Proteus mirabilis der (GTPase Der)

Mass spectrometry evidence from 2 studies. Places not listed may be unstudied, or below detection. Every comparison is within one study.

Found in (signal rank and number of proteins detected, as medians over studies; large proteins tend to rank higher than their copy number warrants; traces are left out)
  cultured cells: rank 270 of 1700 (1 study)
  biofilm (Proteus mirabilis with Escherichia coli with Enterococcus faecalis): rank 790 of 5700 (1 study)
  biofilm (Proteus mirabilis with Escherichia coli): rank 770 of 5300 (1 study)
  biofilm (Proteus mirabilis with Enterococcus faecalis): rank 800 of 5000 (1 study)